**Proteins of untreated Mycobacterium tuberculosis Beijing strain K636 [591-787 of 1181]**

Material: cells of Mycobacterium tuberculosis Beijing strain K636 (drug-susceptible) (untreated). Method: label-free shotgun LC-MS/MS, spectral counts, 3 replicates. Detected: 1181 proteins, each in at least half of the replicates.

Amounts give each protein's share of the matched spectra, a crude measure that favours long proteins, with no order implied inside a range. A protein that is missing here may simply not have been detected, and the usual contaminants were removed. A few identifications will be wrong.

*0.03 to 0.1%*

| Gene or accession | Name |
| --- | --- |
| accD2 | Probable biotin-dependent acyl-coenzyme A carboxylase beta2 subunit |
| acyP | Acylphosphatase |
| aldC | Probable aldehyde dehydrogenase AldC |
| atpF | ATP synthase subunit b |
| bagA | ATPase BagA |
| bkdC | Dihydrolipoyllysine-residue acyltransferase component of branched-chain alpha-ketoacid dehydrogenase complex |
| bpa | Bacterial proteasome activator |
| bpoC | Putative non-heme bromoperoxidase BpoC |
| CCP42764 | Possible transcriptional regulatory protein (probably MarR-family) |
| CCP42800 | Probable oxidoreductase |
| CCP42955 | Probable conserved membrane protein |
| CCP42976 | Probable succinate dehydrogenase |
| CCP43062 | Conserved protein |
| CCP43068 | Probable iron-sulfur-binding reductase |
| CCP43077 | Probable conserved membrane protein |
| CCP43170 | Probable dehydrogenase/reductase |
| CCP43267 | Conserved protein |
| CCP43539 | Conserved protein |
| CCP43602 | Conserved protein |
| CCP43662 | Possible lipid carrier protein or keto acyl-CoA thiolase |
| CCP43812 | Conserved protein |
| CCP43911 | Conserved protein |
| CCP43971 | Conserved protein |
| CCP44013 | Probable oxidoreductase |
| CCP44163 | Probable transcriptional regulatory protein |
| CCP44202 | Unknown protein |
| CCP44357 | Conserved protein |
| CCP44536 | Conserved protein |
| CCP44547 | Conserved protein |
| CCP44687 | Probable membrane protein |
| CCP44827 | Conserved protein |
| CCP44834 | Conserved protein |
| CCP45200 | Conserved protein |
| CCP45201 | Conserved protein |
| CCP45303 | Probable short-chain type dehydrogenase/reductase |
| CCP45564 | Probable alanine rich hydrolase |
| CCP45759 | Conserved protein |
| CCP45796 | Conserved protein |
| CCP45888 | Conserved protein |
| CCP46026 | Conserved protein |
| CCP46552 | Possible oxidoreductase |
| CCP46553 | Possible dehydrogenase |
| CCP46606 | Probable oxidoreductase |
| CCP46679 | Conserved protein |
| coaA | Pantothenate kinase |
| cobT | Nicotinate-nucleotide--dimethylbenzimidazole phosphoribosyltransferase |
| ctaC | Cytochrome c oxidase subunit 2 |
| cyp142 | Steroid C26-monooxygenase |
| dapB | 4-hydroxy-tetrahydrodipicolinate reductase |
| dapC | Probable N-succinyldiaminopimelate aminotransferase DapC |
| ddn | Deazaflavin-dependent nitroreductase |
| dnaA | Chromosomal replication initiator protein DnaA |
| dnaE1 | DNA polymerase III subunit alpha |
| dnaJ1 | Chaperone protein DnaJ 1 |
| dnaJ2 | Chaperone protein DnaJ 2 |
| dnaX | DNA polymerase III subunit gamma/tau |
| dprE2 | Decaprenylphosphoryl-2-keto-beta-D-erythro-pentose reductase |
| eccA5 | ESX-5 secretion system protein EccA5 |
| echA15 | Probable enoyl-CoA hydratase EchA15 (enoyl hydrase) (unsaturated acyl-CoA hydratase) (crotonase) |
| echA9 | Possible enoyl-CoA hydratase EchA9 (enoyl hydrase) (unsaturated acyl-CoA hydratase) (crotonase) |
| end | Probable endonuclease 4 |
| espE | ESX-1 secretion-associated protein EspE |
| espH | ESX-1 secretion-associated protein EspH |
| fadB4 | Probable NADPH quinone oxidoreductase FadB4 (NADPH:quinone reductase) (zeta-crystallin) |
| fadD19 | Medium/long-chain-fatty-acid--CoA/3-oxocholest-4-en-26-oate--CoA ligase |
| fadD5 | Probable fatty-acid-CoA ligase FadD5 (fatty-acid-CoA synthetase) (fatty-acid-CoA synthase) |
| fadE26 | Acyl-CoA dehydrogenase FadE26 |
| fasR | HTH-type transcriptional activator FasR |
| fgd1 | F420-dependent glucose-6-phosphate dehydrogenase |
| fmt | Methionyl-tRNA formyltransferase |
| folC | Dihydrofolate synthase/folylpolyglutamate synthase |
| ftsE | Cell division ATP-binding protein FtsE |
| glgB | 1,4-alpha-glucan branching enzyme GlgB |
| gpm2 | Acid phosphatase |
| hadB | (3R)-hydroxyacyl-ACP dehydratase subunit HadB |
| hemB | Delta-aminolevulinic acid dehydratase |
| hemC | Porphobilinogen deaminase |
| hisD | Histidinol dehydrogenase |
| hrp1 | Hypoxic response protein 1 |
| htrA1 | Probable serine protease HtrA1 |
| icd-1 | Isocitrate dehydrogenase [NADP] 1 |
| ilvH | Putative acetolactate synthase small subunit |
| leuC | 3-isopropylmalate dehydratase large subunit |
| lexA | LexA repressor |
| lipN | Carboxylic ester hydrolase LipN |
| lpqD | Probable conserved lipoprotein LpqD |
| ltp1 | Probable lipid-transfer protein Ltp1 |
| mabA | 3-oxoacyl-[acyl-carrier-protein] reductase MabA |
| map | Methionine aminopeptidase 2 |
| mbtE | Peptide synthetase MbtE (peptide synthase) |
| menD | 2-succinyl-5-enolpyruvyl-6-hydroxy-3-cyclohexene-1-carboxylate synthase |
| moaB2 |  |
| moeA1 | Molybdopterin molybdenumtransferase 1 |
| mpt83 | Cell surface glycolipoprotein MPT83 |
| mtcA1 | Beta-carbonic anhydrase 1 |
| murD | UDP-N-acetylmuramoylalanine--D-glutamate ligase |
| mutA | Probable methylmalonyl-CoA mutase small subunit |
| nadA | Quinolinate synthase |
| nrdF1 | Ribonucleoside-diphosphate reductase subunit beta nrdF1 |
| nrdZ | Vitamin B12-dependent ribonucleoside-diphosphate reductase |
| nuoF | NADH-quinone oxidoreductase subunit F |
| oplA | Probable 5-oxoprolinase OplA (5-oxo-L-prolinase) (pyroglutamase) (5-OPASE) |
| otsA | Trehalose-6-phosphate synthase |
| otsB | Trehalose-phosphate phosphatase |
| oxcA | Probable oxalyl-CoA decarboxylase OxcA |
| pafB | Protein PafB |
| parA | Probable chromosome partitioning protein ParA |
| pfkA | ATP-dependent 6-phosphofructokinase |
| pknH | Serine/threonine-protein kinase PknH |
| pks11 | Methyl-branched alkylpyrone synthesis polyketide synthase-like Pks11 |
| plsB | Glycerol-3-phosphate acyltransferase |
| pmmB | Probable phosphomannomutase PmmB (phosphomannose mutase) |
| ppgK | Polyphosphate glucokinase |
| ppk2 | GDP-polyphosphate phosphotransferase |
| prcA | Proteasome subunit alpha |
| pstS2 | Phosphate-binding protein PstS 2 |
| purM | Probable phosphoribosylformylglycinamidine CYCLO-ligase PurM (AIRS) (phosphoribosyl-aminoimidazole synthetase) (air synthase) |
| pyrB | Aspartate carbamoyltransferase catalytic subunit |
| rbfA | Ribosome-binding factor A |
| ribBA | Riboflavin biosynthesis protein RibBA |
| rplU | Large ribosomal subunit protein bL21 |
| rplV | Large ribosomal subunit protein uL22 |
| rplW | Large ribosomal subunit protein uL23 |
| rpmF | Large ribosomal subunit protein bL32 |
| rpsJ | Small ribosomal subunit protein uS10 |
| rpsQ | Small ribosomal subunit protein uS17 |
| Rv0079 | Dormancy associated translation inhibitor |
| Rv0146 | Putative S-adenosyl-L-methionine-dependent methyltransferase Rv0146 |
| Rv0281 | Putative S-adenosyl-L-methionine-dependent methyltransferase Rv0281 |
| Rv0433 | Putative glutamate--cysteine ligase 2 |
| Rv0458 | Probable aldehyde dehydrogenase |
| Rv0547c | Fatty acyl-CoA reductase Rv0547c |
| Rv0637 | UPF0336 protein Rv0637 |
| Rv0654 | Carotenoid cleavage oxygenase |
| Rv0669c | Neutral ceramidase |
| Rv0795 | Insertion element IS6110 uncharacterized 12.0 kDa protein |
| Rv1178 | Probable aminotransferase Rv1178 |
| Rv1314c | Corrinoid adenosyltransferase |
| Rv1488 | Uncharacterized protein Rv1488 |
| Rv1533 | Putative monooxygenase Rv1533 |
| Rv1546 | Uncharacterized protein Rv1546 |
| Rv1703c | Probable O-methyltransferase Rv1703c |
| Rv1708 | Uncharacterized protein Rv1708 |
| Rv1899c | Uncharacterized protein Rv1899c |
| Rv2028c | Universal stress protein Rv2028c |
| Rv2140c | UPF0098 protein Rv2140c |
| Rv2204c | Protein Rv2204c |
| Rv2305 | Uncharacterized protein Rv2305 |
| Rv2345 | UPF0603 protein Rv2345 |
| Rv2449c | Putative trans-acting enoyl reductase Rv2449c |
| Rv2569c | Uncharacterized protein Rv2569c |
| Rv2895c | Uncharacterized protein Rv2895c |
| Rv2949c | Chorismate pyruvate-lyase |
| Rv2952 | Phthiotriol/phenolphthiotriol dimycocerosates methyltransferase |
| Rv2993c | Protein Rv2993c |
| Rv3134c | Universal stress protein Rv3134c |
| Rv3404c | dTDP-4-amino-4,6-dideoxyglucose formyltransferase |
| Rv3427c | Putative ATP-binding protein Rv3427c in insertion sequence |
| Rv3575c | HTH-type transcriptional regulator Rv3575c |
| Rv3786c | Uncharacterized protein Rv3786c |
| Rv3818 | Putative Rieske 2Fe-2S iron-sulfur protein Rv3818 |
| sdhB |  |
| serS | Serine--tRNA ligase |
| stf0 | Trehalose 2-sulfotransferase |
| tesB1 | Probable acyl-CoA thioesterase II TesB1 |
| tgs3 | Probable diacyglycerol O-acyltransferase tgs3 |
| tpiA | Triosephosphate isomerase |
| vapC10 | Ribonuclease VapC10 |
| zwf2 | Glucose-6-phosphate 1-dehydrogenase 2 |

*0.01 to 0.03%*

| Id | Protein name |
| --- | --- |
| CCP44949 | Conserved protein |
| CCP46088 | Conserved protein |
| CCP46142 | Possible methyltransferase |
| CCP46190 | Conserved protein |
| CCP46544 | Conserved protein |
| citE | Citrate lyase subunit beta-like protein |
| cwlM | N-acetylmuramoyl-L-alanine amidase CwlM |
| cysH | Adenosine 5'-phosphosulfate reductase |
| cysQ | 3'-phosphoadenosine 5'-phosphate phosphatase |
| def | Peptide deformylase |
| dyp | Dye-decolorizing peroxidase |
| fabG3 | 3-alpha-(or 20-beta)-hydroxysteroid dehydrogenase |
| glpK | Glycerol kinase |
| hisC | Histidinol-phosphate aminotransferase |
| ndkA | Nucleoside diphosphate kinase |
| pat | Aromatic amino acid aminotransferase |
| pepA | Probable cytosol aminopeptidase |
| pfkB | ATP-dependent 6-phosphofructokinase isozyme 2 |
| rnj | Ribonuclease J |
| rplN | Large ribosomal subunit protein uL14 |
| rplX | Large ribosomal subunit protein uL24 |
| rpsR1 | Small ribosomal subunit protein bS18A |
| Rv2466c | Thioredoxin-like reductase Rv2466c |
| Rv2574 | Uncharacterized protein Rv2574 |
| Rv2613c | AP-4-A phosphorylase |
| Rv3090 | Protease Rv3090 |
| Rv3342 | Uncharacterized methyltransferase Rv3342 |
| Rv3399 | Putative S-adenosyl-L-methionine-dependent methyltransferase Rv3399 |